Dedicator of cytokinesis 5 (DOCK5) in Chlorocebus sabaeus [A0A0D9RUB2]

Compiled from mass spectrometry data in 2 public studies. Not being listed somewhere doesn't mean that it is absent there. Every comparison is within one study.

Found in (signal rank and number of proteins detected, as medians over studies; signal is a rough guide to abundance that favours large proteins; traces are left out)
  Vero E6 cells — no. 2400 of 4000 (1 study)
  COS-7 cells — no. 3900 of 7900 (1 study)
  Vero E6 cells (Chlorocebus sabaeus with Severe acute respiratory syndrome coronavirus 2) — no. 2800 of 4300 (1 study)